**NP_001006303.1 (6-phosphogluconate dehydrogenase, decarboxylating) in Gallus gallus**

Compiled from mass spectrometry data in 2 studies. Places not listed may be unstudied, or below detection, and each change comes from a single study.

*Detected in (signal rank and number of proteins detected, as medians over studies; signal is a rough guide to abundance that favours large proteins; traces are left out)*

  DF-1 cells: rank 180 of 2800 (1 study)
  upper beak epithelium: rank 170 of 1500 (1 study)
  DF-1 cells (Gallus gallus with Infectious bursal disease virus): rank 280 of 2900 (1 study)
  egg tooth: rank 340 of 1400 (1 study)

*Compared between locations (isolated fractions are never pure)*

  egg tooth vs upper beak epithelium — Gallus gallus — 2.1x lower (n=3)